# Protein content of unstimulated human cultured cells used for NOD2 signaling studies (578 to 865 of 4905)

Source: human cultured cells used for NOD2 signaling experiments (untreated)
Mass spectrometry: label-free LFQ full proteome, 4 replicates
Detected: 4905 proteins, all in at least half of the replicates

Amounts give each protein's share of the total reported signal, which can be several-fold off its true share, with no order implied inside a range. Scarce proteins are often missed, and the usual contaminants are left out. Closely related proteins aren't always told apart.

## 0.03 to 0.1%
DLD
GLUD1
HNRNPUL1
PREP
SRRM2
XPNPEP1

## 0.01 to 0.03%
ABCE1
ACADM
ACIN1
ACSL4
ADH5
ADSL
ADSS2
AGPS
AIFM1
AIMP2
ANP32E
ANPEP
ANXA11
AP3D1
APEH
APOBR
APRT
ARHGAP45
ARHGEF1
ARL8B
ARPC3
ATP13A1
ATP5F1C
ATP5PD
ATP5PO
ATXN2L
B2M
B4DLN1 Mitochondrial dicarboxylate carrier
BANF1
BCLAF1
BOLA2
BSG
BTF3
BTF3L4
BUB3
BZW1
CALU
CAPN1
CAPNS1
CBS
CBX3
CDC5L
CHCHD3
CKAP4
CLTA
CMPK1
CNN2
CNOT1
CNPY2
COMT
CORO1B
CORO1C
CORO7
COX5A
COX5B
COX6B1
DCPS
DDT/DDTL
DDX42
DDX6
DEK
DKC1
DNAJA2
DNAJB12
DNAJC8
DNM1L
DNM2
DPP3
DPP7
DTYMK
EDC4
EFHD2
EIF3G
EIF3J
EIF3M
EIF4E
EIF4G2
EIF4H
EIF5
EIF6
ELAVL1
ELOC
ERLIN2
ESD
ESYT2
ETF1
ETFB
FARSB
FKBP3
FKBP4
FLII
FXR1
G3BP2
GALK1
GATD3
GFPT1
GLOD4
GLRX3
GNG5
GPD2
GPX1
GSTM1
GTF2I
H1-0
H3-3A
H3C1/H3-4
HCFC1
HDAC1
HINT1
HMGB3
HMGCS1
HNRNPDL
HSPA4L
IARS2
IDH3A
ITGB1
KTN1
LAMP2
LARP1
LBR
LETM1
LMAN1
LMNB2
LRRC47
LTA4H
LYPLA1
MACF1
MAN2B1
MAN2C1
MAP4
MAPK1
MAPRE1
MEF2D
MICAL1
MLEC
MTA2
MTPN
MYO1F
MYO1G
NANS
NAXE
NDRG1
NDUFA4
NME1
NOLC1
NOMO3
NOP56
NOP58
NRDC
NUDT21
NUP155
NUP93
NUP98
NUTF2
OGDH
P4HA1
PCM1
PDCD6
PDS5A
PECAM1
PFAS
PFKP
PGLS
PLAA
PLCG2
PLOD1
PLXNA1
PNN
POLDIP3
PPCS
PPIE
PPIH
PPM1G
PPP2R2A
PRDX4
PRDX5
PRKCD
PRMT1
PRPF6
PRRC2C
PSMA2
PSMB8
PSMC1
PSMC2
PSMC3
PSMC5
PSMD12
PSMD3
PSMD6
PSMD7
PSPC1
PUF60
RAB10
RAB2A
RAB5C
RAD23B
RANGAP1
RASSF10
RBM39
RBM8A
RCC1
RLF
RPL21
RPL32
RPL35A
RPL36
RPL36A
RPS15
RPS28
RPS6KA1
RRBP1
RSL1D1
RTCB
RTN3
SAE1
SARNP
SATB1
SCAMP3
SCYL1
SEC22B
SEC23B
SEPTIN7
SERPINH1
SH3BGRL
SH3BGRL3
SKP1
SLC25A1
SLC25A24
SLC25A6
SLC2A1
SMARCA5
SMARCC1
SMC1A
SMC2
SMC3
SMC4
SNRNP70
SNRPD2
SNRPD3
SNX3
SON
SPART
SRM
SRP14
SRP68
SRP72
SRP9
SSR4
STAT1
STAT3
STK10
SYK
TARDBP
TBCA
TCERG1
TMX1
TOR1AIP1
TPD52L2
TPP1
TSN
TTLL12
TUBB6
TWF2
TXNDC12
U2AF1
UBA6
UBAP2L
UBE2I
UBE2V1
UBR4
UGP2
UQCRFS1/UQCRFS1P1
USO1
USP7
VAT1
VPS29
WARS1
XPO5
XPO7
YWHAH
ZC3HAV1
ZNF207